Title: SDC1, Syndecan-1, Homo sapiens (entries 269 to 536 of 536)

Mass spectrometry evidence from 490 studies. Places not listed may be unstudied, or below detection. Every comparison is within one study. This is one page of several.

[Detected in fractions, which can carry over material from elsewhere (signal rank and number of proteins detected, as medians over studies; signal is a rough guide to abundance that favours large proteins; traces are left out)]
CD138+ myeloma plasma cells, cell surface [#53 of 330 (1 study)]
fibroblasts, culture medium [#110 of 1300 (1 study)]
OVCAR-8 cells, cell surface [#110 of 1300 (1 study)]
HaCaT cells, cell surface [#100 of 1100 (1 study)]
PANC-1 cells, cell surface [#120 of 1400 (1 study)]
T128 cells, cell surface [#170 of 2800 (1 study)]
myeloma plasma cells, cell surface [#150 of 2000 (1 study)]
SH-SY5Y cells, cell surface [#170 of 2300 (1 study)]
RL95-2 cells, extracellular vesicles [#140 of 1400 (1 study)]
Man-13 embryonic stem cells, culture medium [#210 of 2300 (1 study)]
HEK293 cells, polysome fractions 11-20 [#250 of 2300 (1 study)]
pancreatic stellate cells, cell surface [#230 of 1800 (1 study)]
AsPC-1 cells, culture medium [#300 of 1300 (1 study)]
A549 cells, early endosomes (Homo sapiens with Influenza A virus) [#710 of 7400 (1 study)]
virions (Zaire ebolavirus with Homo sapiens) [#510 of 3300 (1 study)]
EBV B lymphoblastoid cells, cell surface [#470 of 2700 (1 study)]
colorectal cancer organoids, culture medium [#550 of 3700 (1 study)]
AC16 cells, extracellular vesicles [#440 of 2000 (1 study)]
SH-SY5Y cells, plasma membrane [#660 of 4600 (1 study)]
BxPC-3 cells, culture medium [#500 of 2600 (1 study)]
NB-EBC1 cells, plasma membrane [#710 of 5000 (1 study)]
HT-29 cells, culture medium [#490 of 2200 (1 study)]
SH-SY5Y cells, extracellular neuromelanin-like granules [#480 of 1900 (1 study)]
ARH-77 cells, cell surface [#600 of 2500 (1 study)]
HPDE cells, culture medium [#540 of 2000 (1 study)]
REH cells, cell surface [#580 of 2300 (1 study)]
HS-5 cells, culture medium [#540 of 1900 (1 study)]
IMR-5 cells, plasma membrane [#890 of 4500 (1 study)]
HEK293 cells, polysome fractions 9-10 [#730 of 2900 (1 study)]
Kelly cells, plasma membrane [#800 of 3400 (1 study)]
NGP cells, plasma membrane [#1000 of 5500 (1 study)]
neuroblastoma xenograft, plasma membrane [#910 of 4300 (1 study)]
NBL-S cells, plasma membrane [#980 of 4800 (1 study)]
colorectal cancer cell lines, culture medium [#920 of 4100 (1 study)]
liver, low-speed pellet [#870 of 3600 (1 study)]
PANC-1 cells, extracellular vesicles [#760 of 2500 (1 study)]
RS4;11 cells, cell surface [#790 of 2600 (1 study)]
NLF cells, plasma membrane [#1000 of 4300 (1 study)]
A549 cells, late endosomes (Homo sapiens with Influenza A virus) [#1400 of 7200 (1 study)]
iPSC-derived cardiac fibroblast matrix, decellularized extracellular matrix [#1200 of 5700 (1 study)]
liver, microsomes [#1100 of 3800 (1 study)]
Huh7 cells, cytoplasm [#1600 of 5700 (1 study)]

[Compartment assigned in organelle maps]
plasma membrane [HCC827 cells, NCI-H322 cells, HEK293 cells, iNeurons]
endoplasmic reticulum [A549 cells]

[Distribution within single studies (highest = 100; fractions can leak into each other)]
upper aerodigestive tract cancer cell lines 100, esophagus cancer cell lines 72, pleura cancer cell lines 59, pancreas cancer cell lines 54, down to haematopoietic and lymphoid cancer cell lines 9
RERF-LC-KJ cells 100, PC-3 cells 38, ABC-1 cells 14
HCC70 cells 100, HCC1187 cells 65, SK-BR-3 cells 63, HCC1954 cells 52, down to LCC2 cells 33
HCC1419 cells 100, BT-20 cells 89, CAL-51 cells 53, MDA-MB-157 cells 46, down to SUM149PT cells 35
SUM185PE cells 100, HCC1599 cells 86, HCC2157 cells 42, HCC1937 cells 28, down to BT-549 cells 15
foreskin fibroblasts 100, embryonic stem cells 60, embryoid bodies 51
foreskin fibroblasts 100, embryoid bodies 75, embryonic stem cells 50
MHH-CALL-2 cells 100, HAL-01 cells 99, LC4-1 cells 86, NALM-6 cells 86, down to RPMI-8402 cells 5
TT cells 100, KYSE-270 cells 39, SU.86.86 cells 34, COR-L24 cells 7
CAL-33 cells 100, SK-N-AS cells 5, Jurkat cells 3, HEK293T cells 1
HepG2 cells 100, Huh7 cells 75, HuH-1 cells 58, PH5CH hepatocytes 48, down to HLE cells 1
SW1990 cells 100, AsPC-1 cells 88, Panc 10.05 cells 36, PANC-1 cells 25, down to MIA PaCa-2 cells 13
HepG2 cells 100, Huh7 cells 74, HuH-1 cells 58, PH5CH-LTm cells 53, down to HLE cells 1
NCI-H1975 cells culture medium 100, NCI-H1437 cells culture medium 79, NCI-H23 cells culture medium 31
SK-OV-3 cells 100, CaOV3 cells 93, ES-2 cells 65, A2780 cells 56, down to IGROV1 cells 15
fractions of MDA-MB-231 cells: large extracellular vesicles 100, small extracellular vesicles 46, blebbisomes 17, motile vesicles 12

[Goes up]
gemcitabine (20 nM, 24 h) vs untreated [human A375 melanoma cells]: 1.8× (n=3)
BRAF-inhibitor-resistant A375R vs parental A375, both DMSO-treated [BRAF-inhibitor-resistant human A375R melanoma cells selected with PLX4032 vs human A375 melanoma cells]: 1.7× (n=4)
NS1 G184R vs NS1 G184 virus (S103/I106 background) [human A549 cells]: 1.5× (n=6)
NS1 G184R vs NS1 G184 virus (F103/M106 background) [human A549 cells]: 1.9× (n=6)
NS1 G184R vs NS1 G184 virus (dsRNA-binding mutant, F103/M106 background) [human A549 cells]: 2.1× (n=6)
term vs second trimester gestation [extracellular vesicles isolated from human amniotic fluid]: 2.8× (n=6)
COVID-19 patients vs healthy controls [high-abundance-protein-depleted serum from adult humans]: 1.5× (n=7)
CHIR99021 vs untreated [concentrated conditioned medium of human bone marrow-derived multipotent stromal cells cultured in serum-free medium]: 2.1× (n=4)
CHIR99021 plus IFN-gamma vs untreated [concentrated conditioned medium of human bone marrow-derived multipotent stromal cells cultured in serum-free medium]: 1.5× (n=4)
triple-negative breast tumor vs matched adjacent non-tumor tissue [surgically resected breast tissue from patients with triple-negative breast cancer]: 4.5× (n=9)
ancestral SARS-CoV-2 (7 days) vs UV-inactivated ancestral virus [human Calu-3 lung adenocarcinoma cells]: 1.8× (n=3)
ancestral SARS-CoV-2 (7 days) vs not infected [human Calu-3 lung adenocarcinoma cells]: 1.7× (n=3)
alpha variant SARS-CoV-2 (7 days) vs not infected [human Calu-3 lung adenocarcinoma cells]: 2.3× (n=3)
STBD1 siRNA knockdown vs control siRNA [human clear cell renal cell carcinoma (ccRCC) cell line cells]: 1.7× (n=3)
leader vs follower subpopulation [conditioned medium of human H1299 leader subpopulation cells vs conditioned medium of human H1299 follower subpopulation cells]: 2.9× (n=4)
14 days of differentiation (PBS) vs undifferentiated [human neural stem cells differentiated in culture for 14 days vs human neural stem cells in culture]: 9× (n=3)
embryoid body differentiation vs undifferentiated stem cells [embryoid bodies differentiated from human HS980 embryonic stem cells vs human HS980 embryonic stem cells]: 1.5× (n=3)
chloroquine vs untreated [human Hap1 cells]: 2.1× (n=2)
chloroquine vs untreated, both DDI2 knockout [human Hap1 cells]: 1.8× (n=2)
EGFR L858R vs GFP, both with wild-type p53 [serum-free conditioned medium of human HBEC3-KT bronchial epithelial cells]: 1.4× (n=3)
AOX expression in COX6B1 knockout vs COX6B1 knockout [human HEK293 cells]: 1.8× (n=3)
NDUFB10 knockout vs wild type [human HEK293T cells]: 1.6× (n=3)
NDUFS6 knockout vs wild type [human HEK293T cells]: 1.7× (n=3)
day 20 of HC3X differentiation vs day 0 undifferentiated [human induced pluripotent stem cells undergoing hepatogenic differentiation]: 3.1× (n=4)
CD44 siRNA knockdown vs control [human Hs578T breast cancer cells]: 1.3× (n=3)
NCGC-6782 (1 µM, 24 h) vs DMSO [human HT-1080 cells]: 1.5× (n=4)
PSTK knockout vs wild type [human HT-1080 cells]: 1.9× (n=5)
10 mM FAC vs untreated [human Huh7 hepatoma cells]: 1.5× (n=4)
induced hepatocytes vs iPSCs, both control [induced hepatocytes differentiated from human iPSCs in culture vs human induced pluripotent stem cells]: 2.6× (n=5)
day 17 of differentiation vs day 0 [human induced pluripotent stem cells differentiated into keratinocytes in culture]: 2.1× (n=5)
day 13 of differentiation vs day 0 iPSCs [human Ff-I01 iPSCs differentiated into hepatocyte-like cells in 2D culture]: 2× (n=3)
day 17 of differentiation vs day 0 iPSCs [human Ff-I01 iPSCs differentiated into hepatocyte-like cells in 2D culture]: 4.3× (n=2)
day 21 of differentiation vs day 0 iPSCs [human Ff-I01 iPSCs differentiated into hepatocyte-like cells in 2D culture]: 2.3× (n=3)
chronic BRAF-inhibitor resistant vs parental, both DMSO-treated [human K029A melanoma cells]: 2.2× (n=3)
TGF-β for 48 h (samples labelled tgfb_1ug) vs untreated [primary human kidney proximal tubular epithelial cells (hTECs) expanded in culture]: 1.3× (n=3)
TGF-β for 48 h (samples labelled tgfb_2ug) vs untreated [primary human kidney proximal tubular epithelial cells (hTECs) expanded in culture]: 1.3× (n=3)
hepatocellular carcinoma vs intrahepatic cholangiocarcinoma on normal liver [fresh-frozen tumour tissue from patients with liver or bile duct cancers]: 4.6× (n=6)
squamous cell carcinoma vs adenocarcinoma [early-stage non-small cell lung cancer tumours]: 1.6× (n=32)
squamous cell carcinoma vs adenocarcinoma [primary non-small cell lung tumours from patients]: 1.9× (n=24)
long-term estrogen-deprived (LTED) vs parental, both serum-starved and unstimulated [human MCF7 breast cancer cells]: 1.7× (n=3)
tamoxifen-resistant (TAMR) vs parental, both serum-starved and unstimulated [human MCF7 breast cancer cells]: 2.3× (n=3)
tamoxifen-resistant (TAMR) cells with 4-hydroxytamoxifen vs parental cells in normal medium [human MCF7 breast cancer cells]: 1.8× (n=3)
palbociclib (7 days) vs DMSO, in serum-containing medium [human MDA-MB-231 breast cancer cells]: 2.1× (n=2)
palbociclib (7 days) vs DMSO, serum-free medium for the last 24 h [human MDA-MB-231 breast cancer cells]: 1.7× (n=3)
EZH2 inhibitor vs DMSO [human OCI-Ly18 diffuse large B cell lymphoma cells]: 1.7× (n=4)
DOT1L inhibitor plus EZH2 inhibitor vs DMSO [human OCI-Ly18 diffuse large B cell lymphoma cells]: 1.8× (n=4)
5 uM brequinar (24 h) vs DMSO [human PaTu-8902 pancreatic cancer cells]: 1.5× (n=3)
castration-resistant VCaP-CR vs hormone-naive VCaP tumours [orthotopic tumours from human VCaP prostate cancer cells grown in the prostate of male nude mice]: 3.7× (n=3)
enlarged cells vs contact-inhibited cells, both in palbociclib for 6 days [human RPE1 cells arrested in G1 with palbociclib]: 3.2× (n=3)
heterozygous USP7 knockout vs wild type, differentiated [human SH-SY5Y neuroblastoma cells]: 1.9× (n=3)
2 days after wounding vs 1 day after wounding [full-thickness skin biopsies from leg wounds of healthy older adults]: 1.5× (n=14)
hypoxia vs normoxia, both at pH 7.4 [human SW1222 colorectal cancer cells]: 1.6× (n=3)

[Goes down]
ITM2B knockdown vs control [migrasomes purified from human 786-O renal carcinoma cells]: 1.5× (n=3)
CR-1-31-B (10 nM, 36 h) vs DMSO [human A375 melanoma cells]: 3.5× (n=4)
PR8 wild-type influenza A virus infection vs mock [human A549 cells]: 3.7× (n=6)
PR8 virus with NS1 F103/M106 infection vs mock [human A549 cells]: 4.9× (n=6)
RTCB knockout vs non-targeting control, both pre-treated with interferon alpha [human A549 lung adenocarcinoma cells pre-treated with interferon alpha]: 1.7× (n=4)
A. baumannii outer membrane vesicles (100 μg/ml, 3 h) vs PBS [human A549 lung epithelial cells]: 3.1× (n=5)
influenza A virus infection (18 h) vs mock [human A549 cells]: 1.9× (n=3)
PRDX6 knockdown vs control siRNA, both with 4 Gy ionizing radiation [human A549 lung carcinoma cells]: 1.6× (n=3)
SARS-CoV-2 infection (24 h) vs uninfected [human A549-ACE2 cells]: 2× (n=2)
SARS-CoV infection vs mock, both vehicle-treated [primary normal human bronchial epithelial cells (NHBE) grown in culture]: 1.5× (n=6)
SARS-CoV-2 infection vs mock, both vehicle-treated [primary normal human bronchial epithelial cells (NHBE) grown in culture]: 2× (n=6)
TNFa-mix vs untreated [human Caco-2 cells]: 5.2× (n=6)
SARS-CoV-2 infection (24 h) vs mock [human Calu-3 cells]: 1.5× (n=3)
ancestral SARS-CoV-2 (3 days) vs UV-inactivated ancestral virus [human Calu-3 lung adenocarcinoma cells]: 1.5× (n=3)
ancestral SARS-CoV-2 (3 days) vs not infected [human Calu-3 lung adenocarcinoma cells]: 1.5× (n=3)
alpha variant SARS-CoV-2 (3 days) vs not infected [human Calu-3 lung adenocarcinoma cells]: 1.5× (n=3)
interferon gamma (600 ng/ml, 48 h) vs DMSO vehicle control [colorectal cancer patient-derived organoid cells expanded in culture]: 2.2× (n=3)
wild-type anastellin (30 µM, 24 h) vs untreated [conditioned basal media from primary human coronary artery smooth muscle cells]: quantified only in control (n=3)
covalent PIN1 inhibitor CL41 vs DMSO [cultured human cells]: 1.7× (n=2)
covalent PIN1 inhibitor CL71 vs DMSO [cultured human cells]: 1.4× (n=2)
covalent PIN1 inhibitor CL74 vs DMSO [cultured human cells]: 1.3× (n=2)
Torin plus CK2 inhibitor vs Torin alone [cultured human cells (FamC set)]: 1.3× (n=4)
STM METTL3 inhibitor vs DMSO [secreted proteins in conditioned medium of cultured human cells]: 1.8× (n=4)
TXNIP knockout vs non-targeting control [serum-free conditioned medium (secretome) of human DLD1 colorectal cancer cells]: 1.6× (n=3)
menadione vs untreated [human DU145 prostate cancer cells]: 4.3× (n=4)
embryoid bodies vs iPSCs [embryoid bodies differentiated from human hi12 iPSCs vs human hi12 induced pluripotent stem cells]: 1.3× (n=3)
toxic epidermal necrolysis vs healthy skin [pan-cytokeratin-positive keratinocytes laser-microdissected from FFPE skin biopsies of people]: 2.4× (n=5)
Barrett's esophagus vs normal esophagus [esophageal biopsies from humans]: 2.3× (n=5)
HSV-1 infection 48 h vs 0 h [human gingival fibroblasts cultured in vitro]: 1.8× (n=3)
5 µM DDI199 (48 h) vs untreated [patient-derived GNS166 glioma stem cells]: 3.9× (n=3)
5 µM FRB44 vs untreated [patient-derived GNS166 glioma stem cells cultured as adherent neural stem cell cultures]: 2× (n=4)
5 µM FRB56 vs untreated [patient-derived GNS166 glioma stem cells cultured as adherent neural stem cell cultures]: 3.1× (n=4)
V8 protease (24 h) vs vehicle control [human HaCaT keratinocyte cell pellets]: 4× (n=5)
auxin-induced UPF1 depletion (18 h) vs DMSO [human HCT116 cells with auxin-inducible degron-tagged UPF1]: 1.5× (n=5)
auxin-induced UPF1 depletion (24 h) vs DMSO [human HCT116 cells with auxin-inducible degron-tagged UPF1]: 1.6× (n=4)
KRAS G13D vs wild-type KRAS expression [human HEK293 Flp-In T-REx cells with tetracycline-induced KRAS-APEX2 fusion]: 1.8× (n=3)
COX6B1 knockout vs wild type [human HEK293 cells]: 1.6× (n=3)
doxycycline-induced AFG3L2 E408Q vs uninduced (DMSO) [human HEK cells with inducible His-tagged AFG3L2]: 1.8× (n=5)
miR-34a vs negative control siRNA [human HEK293T cells]: 1.4× (n=5)
abasic-modified miR-34a vs negative control siRNA [human HEK293T cells]: 1.4× (n=5)
MG132 vs DMSO in complete medium [human HEK293T cells]: 2.5× (n=4)
MLN4924 vs DMSO in complete medium [human HEK293T cells]: quantified only in DMSO complete (n=4)
MG132 vs DMSO in cysteine-free medium [human HEK293T cells]: 3.1× (n=4)
MLN4924 vs DMSO in cysteine-free medium [human HEK293T cells]: 2.6× (n=4)
serum-free substitute vs fetal bovine serum at seeding, 3 weeks culture [3D spheroids of primary human hepatocytes]: 2.2× (n=4)
HCMV infection (72 h) vs mock, in wild-type cells [human HFF-1 foreskin fibroblasts]: 1.6× (n=4)
HCMV infection (48 h) vs mock, in ZAP knockout cells [human HFF-1 foreskin fibroblasts]: 2.6× (n=4)
HCMV infection (72 h) vs mock, in ZAP knockout cells [human HFF-1 foreskin fibroblasts]: 2.8× (n=4)
vaccinia virus 6 h vs 18 h mock [human HFFF-TERT fibroblasts]: 1.5× (n=3)
vaccinia virus 8 h vs 18 h mock [human HFFF-TERT fibroblasts]: 1.8× (n=3)
vaccinia virus 12 h vs 18 h mock [human HFFF-TERT fibroblasts]: 1.8× (n=3)
vaccinia virus 18 h vs 18 h mock [human HFFF-TERT fibroblasts]: 2× (n=3)
vaccinia virus vs mock, both with AraC for 6 h [human HFFF-TERT fibroblasts]: 1.6× (n=3)
elesclomol with CuCl2 vs vehicle (DMSO) [human HT-1080 fibrosarcoma cells]: 1.7× (n=3)
BSO vs untreated, in PSTK knockout cells [human HT-1080 cells]: 2.1× (n=5)
PHD2 and GSTP1 double knockout vs control [human HT29 colorectal cancer cells]: 1.6× (n=3)
ionizing radiation-induced senescence vs proliferating cells [human hTERT RPE-1 retinal pigment epithelial cells]: 3.8× (n=4)
MERS-CoV infection (24 h) vs mock [human Huh7 hepatoma cells]: 2.6× (n=3)
Zika virus infection vs mock, in empty-vector control cells [human Huh7.5 hepatoma cells transduced with lentivirus]: quantified only in control mock (n=4)
dengue virus 2 infection vs mock, in empty-vector control cells [human Huh7.5 hepatoma cells transduced with lentivirus]: quantified only in control mock (n=5)
replicative senescent vs proliferative [NP-40-insoluble fraction of human IMR90 lung fibroblasts]: 2× (n=4)
replicative senescent vs proliferative, both ATP-supplemented [NP-40-insoluble fraction of human IMR90 lung fibroblasts]: 2.7× (n=4)
replicative senescent vs proliferative [total lysate of human IMR90 lung fibroblasts]: 1.8× (n=4)
Inflachromene (5 days) vs untreated [proliferative early-passage human IMR90 lung fibroblasts]: 3.6× (n=3)
serum starvation (0.01% FBS, 1 day) vs complete medium [proliferative early-passage human IMR90 lung fibroblasts]: 8× (n=3)
replicative senescence vs proliferative, both treated with 8 uM Bortezomib for 4 h [human IMR90 lung fibroblasts]: 2× (n=4)
8 uM Bortezomib (4 h) vs untreated, senescent cells [human IMR90 lung fibroblasts]: 2.3× (n=4)
pro-fibrotic conditions (no bFGF, higher seeding density) vs control (bFGF) [decellularized extracellular matrix deposited by iPSC-derived cardiac fibroblasts]: 3.5× (n=3)
day 3 of neuronal differentiation vs undifferentiated iPSCs [human KOLF2.1J iPSCs differentiated into neurons in culture]: 4.7× (n=5)
day 7 of neuronal differentiation vs undifferentiated iPSCs [human KOLF2.1J iPSCs differentiated into neurons in culture]: quantified only in day 0 (n=5)
day 10 of neuronal differentiation vs undifferentiated iPSCs [human KOLF2.1J iPSCs differentiated into neurons in culture]: 11× (n=5)
day 14 of neuronal differentiation vs undifferentiated iPSCs [human KOLF2.1J iPSCs differentiated into neurons in culture]: 5.6× (n=5); this study has 2 more such comparisons
HSV-1 (MOI 1, 5 days) vs mock infection [human iPSC-derived (KOLF2.1J) neurons differentiated for 21 days]: quantified only in mock 5 d (n=3)
day 4 of differentiation vs day 0 iPSCs [human Ff-I01 iPSCs differentiated into hepatocyte-like cells in 2D culture]: 1.9× (n=2)
day 7 of differentiation vs day 0 iPSCs [human Ff-I01 iPSCs differentiated into hepatocyte-like cells in 2D culture]: 1.5× (n=3)
day 11 of differentiation vs day 0 iPSCs [human Ff-I01 iPSCs differentiated into hepatocyte-like cells in 2D culture]: 1.6× (n=3)
erdafitinib-resistant vs parental [human JMSU1 bladder cancer cells]: 1.6× (n=3)
chromophobe renal cell carcinoma tumour vs adjacent healthy kidney tissue [adjacent non-tumour kidney tissue from patients with chromophobe renal cell carcinoma]: quantified only in healthy kidney (n=10)
hypoxia (1% O2, 48 h) vs normoxia at day 20 [iPSC-derived kidney organoids at day 20 of differentiation]: 1.9× (n=4)
lymphocyte-rich hepatocellular carcinoma vs adjacent normal tissue [formalin-fixed paraffin-embedded liver tissue from patients with hepatocellular carcinoma]: 1.6× (n=13)
compound T (48 h) vs DMSO [human LNCaP cells]: 2× (n=3)
large cell carcinoma vs adenocarcinoma [early-stage non-small cell lung cancer tumours]: 1.4× (n=22)
large cell neuroendocrine carcinoma vs adenocarcinoma [early-stage non-small cell lung cancer tumours]: 1.5× (n=10)
transformed M1B26 cells vs MCF10A cells [FACS-sorted green-labelled human M1B26 cells (transformed MCF10A derivative) vs FACS-sorted red-labelled human MCF10A breast epithelial cells]: 1.7× (n=5)
TGF-β1 (10 days) vs untreated [human MCF10A cells]: 3.9× (n=2)
Melbourne Medium vs conventional DMEM, both in 2D culture [human MDA-MB-231 breast cancer cells]: 3× (n=4)
MMP15 siRNA vs control siRNA [conditioned medium of human MIA PaCa-2 cells]: 1.9× (n=3)
dexamethasone plus spironolactone 10 µM vs solvent control [human MM1.S multiple myeloma cells]: 3.1× (n=4)
dexamethasone plus spironolactone 10 µM vs dexamethasone alone [human MM1.S multiple myeloma cells]: 2.3× (n=4)
E14 (1 µM, 18 h) vs DMSO [human MM.1S multiple myeloma cells]: 1.8× (n=4)
day 10 vs day 1 of differentiation, with IGF1 [primary human myotubes differentiated in culture from skeletal muscle myoblasts in serum-free medium]: quantified only in +IGF1 day 1 (n=4)
IFN-γ (24 h) vs no IFN-γ, both with negative control siRNA [human NCI-H1944 lung adenocarcinoma cells]: 1.6× (n=3)
IFN-γ (48 h) vs no IFN-γ, both with negative control siRNA [human NCI-H1944 lung adenocarcinoma cells]: 2× (n=3)
IFN-γ (24 h) vs no IFN-γ, both with PTP4A1 siRNA [human NCI-H1944 lung adenocarcinoma cells]: 1.5× (n=3)
IFN-γ (48 h) vs no IFN-γ, both with PTP4A1 siRNA [human NCI-H1944 lung adenocarcinoma cells]: 1.8× (n=3)
compound T (48 h) vs DMSO [human NCI-H660 cells]: 1.7× (n=3)
CREB knockdown vs control [human neuroblastoma cells]: 2.8× (n=3)
doxycycline-induced CDS2 knockout vs DMSO vehicle [human OMM2.5 uveal melanoma cells expressing Cas9 with a doxycycline-inducible CDS2 sgRNA]: 1.6× (n=3)
vvDD-IL2 vaccinia virus infection vs mock [human PANC-1 pancreatic carcinoma cells]: 1.4× (n=4)
RMC-7977 (168 h) vs DMSO [human PANC-1 pancreatic cancer cells]: 2.1× (n=3)
PC3 prostate cancer cells vs benign RWPE-1 cells, both in MEM [human PC3 prostate cancer cells vs human RWPE-1 benign prostate epithelial cells]: 1.7× (n=3)
compound T (48 h) vs DMSO [human PC3 cells]: 7.1× (n=3)
diclofenac (6 h) vs untreated [primary human hepatocytes in culture]: 4× (n=3)
day 3 vs day 0 of neuronal induction, 2D culture [human ReNcell neural stem cells differentiated into neurons]: 4.9× (n=2)
day 8 vs day 0 of neuronal induction, 2D culture [human ReNcell neural stem cells differentiated into neurons]: 10× (n=2)
day 18 vs day 0 of neuronal induction, 2D culture [human ReNcell neural stem cells differentiated into neurons]: 2.6× (n=2)
day 8 vs day 0 of neuronal induction, 3D culture [human ReNcell neural stem cells differentiated into neurons]: 1.7× (n=2)
day 18 vs day 0 of neuronal induction, 3D culture [human ReNcell neural stem cells differentiated into neurons]: 2× (n=2)
palbociclib 6 days vs 2 days [human RPE1 cells arrested in G1 with palbociclib]: 1.4× (n=3)
differentiated vs undifferentiated, wild type [human SH-SY5Y neuroblastoma cells]: 2.4× (n=3)
EPEC-1 TirAA infection (2 h) vs uninfected [human SNU-C5 colorectal cancer cells]: 1.4× (n=2)
IFNγ priming vs no priming, both infected with EPEC-0 for 2 h [human SNU-C5 colorectal cancer cells]: 1.7× (n=2)
IFNγ priming vs no priming, both infected with EPEC-1 for 2 h [human SNU-C5 colorectal cancer cells]: 1.8× (n=2)
MZ1-resistant vs parental [human SUM159 breast cancer cells]: 1.5× (n=4)
BAP1 overexpression vs control, after syncytiotrophoblast differentiation [syncytiotrophoblasts differentiated in culture from human trophoblast stem cells]: 2× (n=3)
BAP1 overexpression vs control [trophoblast organoids derived from human trophoblast stem cells]: 2× (n=3)
10 µM L41 (72 h) vs untreated [human U251 glioblastoma cells]: 1.7× (n=3)
H2O2 (20 min) vs untreated [chromatin fraction of human U2OS cells]: 1.9× (n=4)
H2O2 (60 min) vs untreated [chromatin fraction of human U2OS cells]: 5.3× (n=4)
aging vs control [human WI-38 fibroblast cells]: 3.1×

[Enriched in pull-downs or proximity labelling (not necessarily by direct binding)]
HA-SARS-CoV ORF9b pull-down vs control pull-down [anti-HA pull-downs from human A549 cells expressing HA-tagged viral proteins]: 8.9× (n=4)
CD9-TurboID vs cytosolic TurboID, 30 min biotin [streptavidin pull-downs of biotinylated proteins from CD9-knockout human A549 lung epithelial cells]: quantified only in CD9 uninfected 30 min (n=3)
CD9-TurboID vs cytosolic TurboID, 60 min biotin [streptavidin pull-downs of biotinylated proteins from CD9-knockout human A549 lung epithelial cells]: quantified only in CD9 uninfected 60 min (n=3)
CD9-TurboID vs cytosolic TurboID, 240 min biotin [streptavidin pull-downs of biotinylated proteins from CD9-knockout human A549 lung epithelial cells]: quantified only in CD9 uninfected 240 min (n=3)
StcE E447D pull-down vs unenriched lysate [StcE E447D mucin pull-downs from human Capan-2 pancreatic cancer cell lysate vs human Capan-2 pancreatic cancer cell lysate]: 280× (n=3)
E273T envelope pull-down vs control pull-down [anti-FLAG pull-downs from human HaCaT keratinocytes expressing FLAG-tagged dengue virus envelope protein]: 6× (n=3)
organic solvent extraction followed by Ti4+-IMAC capture vs total cell lysate [human 293T cells]: quantified only in Ti4+-IMAC capture (n=3)
GFP-TSPN6 pull-down vs GFP alone [anti-GFP pull-downs from human MCF-7 cells overexpressing GFP-tagged proteins vs anti-GFP pull-downs from human MCF-7 cells overexpressing GFP]: quantified only in GFP-TSPN6 (n=4)
Ac4GalNAz-labelled pull-down vs vehicle (DMSO) pull-down [streptavidin pull-downs of newly synthesized extracellular matrix proteins from human NCI-H358 lung carcinoma cells grown in decellularized rat lung scaffolds]: quantified only in scaffold Ac4GalNAz (n=3)
Ac4GalNAz-labelled pull-down vs vehicle (DMSO) pull-down [streptavidin pull-downs of newly synthesized extracellular matrix proteins from human NCI-H358 lung carcinoma cell tumoroids]: quantified only in tumoroid Ac4GalNAz (n=4)
StcE E447D pull-down vs unenriched lysate [StcE E447D mucin pull-downs from human OVCAR-3 ovarian cancer cell lysate vs human OVCAR-3 ovarian cancer cell lysate]: 1100× (n=3)
StcE E447D pull-down vs unenriched lysate [StcE E447D mucin pull-downs from human SK-BR-3 breast cancer cell lysate vs human SK-BR-3 breast cancer cell lysate]: 290× (n=3)
anti-gH IP of cells with wild-type gO virions vs uninfected cells [anti-gH immunoprecipitates from human TIME microvascular endothelial cells]: quantified only in WT virions (n=3)
surface-biotinylated capture vs control capture, normoxia [streptavidin pull-downs from human U87MG glioma cells]: quantified only in Surface normoxia (n=3)
surface-biotinylated capture vs control capture, hypoxia [streptavidin pull-downs from human U87MG glioma cells]: quantified only in Surface hypoxia (n=3)

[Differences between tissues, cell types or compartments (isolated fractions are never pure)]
late vs early endosomes, infected without amphotericin B [Homo sapiens A549 cells]: 1.9× lower (n=3)
CAF secretome vs colorectal cancer cell secretome [Homo sapiens culture medium]: 1.5× lower (n=9)
foreskin fibroblasts vs H9 embryonic stem cells [Homo sapiens]: 1.7× higher (n=3)
foreskin fibroblasts vs HS980 embryonic stem cells [Homo sapiens]: 2× higher (n=3)
immortalized HCMEC/D3 cells vs primary HBMVEC [Homo sapiens]: 2.9× higher (n=3)
HCT116 vs HCT15 cells, both with BSA vehicle [Homo sapiens]: 1.7× lower (n=6)
HepG2 cells vs PH5CH hepatocytes [Homo sapiens]: 2.1× higher (n=3)
HLE cells vs PH5CH hepatocytes [Homo sapiens]: 32× lower (n=3)
KURAMOCHI vs CAOV3 cells [Homo sapiens]: quantified only in CAOV3 (n=6)
liver sinusoidal endothelial cells vs hepatocytes [Homo sapiens]: quantified only in Hepatocytes (n=3)
MoVes vs small EVs [extracellular vesicles from human MDA-MB-231 breast cancer cells]: 3.3× lower (n=3)
extracellular vesicle fraction vs soluble factor fraction [serum-free conditioned medium of human MRC5 lung fibroblasts]: 21× higher (n=5)
nucleus vs cytosol [human neural stem cells]: 1.8× higher (n=4)
stroma vs tumor epithelium [Homo sapiens]: 3.8× higher (n=15)
SCC-25 cells vs HSC-6 cells [Homo sapiens]: 3.9× higher (n=3)

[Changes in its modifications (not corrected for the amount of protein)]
S285 phosphorylation (P18827): 10% serum (10 min) vs untreated [human HepG2 cells]: 4.6× higher (n=4)
S285 phosphorylation (P18827): lapatinib (24 h) vs DMSO [human OE19 oesophageal adenocarcinoma cells]: 2.2× higher (n=3)
S285 phosphorylation (P18827): DYRK1B-SFB overexpression (doxycycline, 36 h) vs DYRK1B control line [human RPE1 epithelial cells]: 1.3× lower (n=2)
S287 phosphorylation (P18827): 10% serum (10 min) vs untreated [human HepG2 cells]: 24× lower (n=4)
S287 phosphorylation (P18827): lapatinib (24 h) vs DMSO [human OE19 oesophageal adenocarcinoma cells]: 2.7× higher (n=3)
S287 phosphorylation (P18827): 10 µM ALGERNON (72 h) vs untreated [human U251 glioblastoma cells]: 2.9× higher (n=4)